DMAC2L ATP synthase subunit s, mitochondrial in Sus scrofa

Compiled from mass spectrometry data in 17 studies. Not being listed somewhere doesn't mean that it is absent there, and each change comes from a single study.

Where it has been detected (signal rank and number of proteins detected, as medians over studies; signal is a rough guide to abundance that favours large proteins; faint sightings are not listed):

  heart [no. 570 of 2400 (1 study)]
  skeletal muscle [no. 780 of 3000 (1 study)]
  heart left ventricle [no. 860 of 3500 (1 study)]
  sperm [no. 610 of 1500 (2 studies, 560 to 650)]
  heart [no. 860 of 1400 (1 study)]
  sperm [no. 1000 of 1700 (1 study)]
  longissimus dorsi muscle [no. 1900 of 5100 (1 study)]
  granulosa cells [no. 1700 of 3100 (1 study)]
  caudate nucleus [no. 2200 of 5100 (1 study)]
  pituitary gland [no. 2700 of 6400 (1 study)]
  pancreatic ductal organoids [no. 3400 of 8300 (1 study)]
  kidney [no. 2200 of 3300 (1 study)]
  anterior pituitary cells [no. 3100 of 6400 (1 study)]
  cerebral cortex [no. 2600 of 4600 (1 study)]
  lung [no. 3100 of 6100 (1 study)]
  liver [no. 3200 of 5600 (1 study)]
  pancreas [no. 3900 of 6000 (1 study)]

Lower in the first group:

  longissimus dorsi muscle of large-body Lijiang pigs | 6 months vs 0 months old, large-body Lijiang pigs | 2x (n=3)
  longissimus dorsi muscle of small-body Lijiang pigs | 6 months vs 0 months old, small-body Lijiang pigs | 3.1x (n=3)
  skeletal muscle (tibialis cranialis) of 3.5-month-old pigs | Duchenne muscular dystrophy model (DMD exon 52 deletion) vs wild type | 2.4x (n=3)